**GstE13, Glutathione S transferase E13, isoform A in Drosophila melanogaster [Q7JVI6]**

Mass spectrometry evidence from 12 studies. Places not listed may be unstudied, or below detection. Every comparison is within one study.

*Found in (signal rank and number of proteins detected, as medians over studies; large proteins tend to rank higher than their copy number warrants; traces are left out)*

- larva	#1200 of 5100 (2 studies, 960 to 1500)
- prepupa	#1500 of 6900 (1 study)
- embryo	#860 of 1600 (1 study)
- S2R+ cells	#1600 of 4200 (1 study)
- S2 cells	#940 of 1400 (1 study)
- head	#1900 of 5300 (3 studies, 1000 to 1900)
- midgut	#1500 of 2400 (1 study)

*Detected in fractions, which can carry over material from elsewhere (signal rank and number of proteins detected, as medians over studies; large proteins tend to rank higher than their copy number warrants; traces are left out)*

- L2-4 cells, cytoplasm	#480 of 3300 (1 study)
- L2-4 cells, membranes	#860 of 3900 (1 study)
- L2-4 cells, soluble nuclear extract	#1000 of 3800 (1 study)

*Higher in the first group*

- dissected guts of adult male Drosophila melanogaster; P. entomophila infection (6 h) vs uninfected: 1.6× (n=5)
- dissected guts of adult male Drosophila melanogaster; P. entomophila infection (16 h) vs uninfected: 1.8× (n=5)
- dissected guts of adult female Drosophila melanogaster; P. entomophila infection (16 h) vs uninfected: 1.7× (n=5)

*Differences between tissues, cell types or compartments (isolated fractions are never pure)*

- Drosophila melanogaster; jump muscle vs flight muscle: 1.6× lower (n=2)